**Cf2, Chorion transcription factor Cf2 in Drosophila melanogaster [P20385]**

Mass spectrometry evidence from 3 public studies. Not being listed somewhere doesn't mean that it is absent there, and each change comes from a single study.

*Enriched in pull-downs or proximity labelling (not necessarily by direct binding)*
- cytosolic V5-TurboID vs lacZ without TurboID [NeutrAvidin pull-downs of biotinylated proteins from fat body of Drosophila melanogaster larvae 0 h after wing imaginal disc ablation]: 56x (n=3)
- meta-loop anchor L34_A42 DNA vs control DNA pull-down [DNA pull-downs of in vitro assembled chromatin from Drosophila melanogaster embryo extract incubated with adult head nuclear extract]: 4x (n=3)
- meta-loop anchor L24_A32 DNA vs control DNA pull-down [DNA pull-downs of in vitro assembled chromatin from Drosophila melanogaster embryo extract incubated with adult head nuclear extract]: 3.8x (n=3)
- double-stranded ISD vs single-stranded ISD DNA [nucleic acid affinity pull-downs from lysates of whole Drosophila melanogaster flies]: 7.8x (n=3)